# Plasmodium falciparum Pre-rRNA-processing protein TSR2, putative (PF3D7_0106400) [Q8I278]

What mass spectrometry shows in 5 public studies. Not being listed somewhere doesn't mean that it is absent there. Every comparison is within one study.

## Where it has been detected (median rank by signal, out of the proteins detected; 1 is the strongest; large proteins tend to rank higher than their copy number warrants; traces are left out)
  asexual blood stage (Plasmodium falciparum with Homo sapiens) | rank 1800 of 5900 (1 study)
  stage V gametocytes | rank 1400 of 2300 (1 study)
  cultured cells | rank 2000 of 3800 (2 studies, 1400 to 2600)
  cultured cells (Plasmodium falciparum with Homo sapiens) | rank 1800 of 2600 (1 study)
  gametocytes | rank 3000 of 4700 (1 study)

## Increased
  DPL deletion vs wild type, day 9, in Plasmodium falciparum IGP2 gametocytes in cultured human red blood cells: 1.5x (n=4)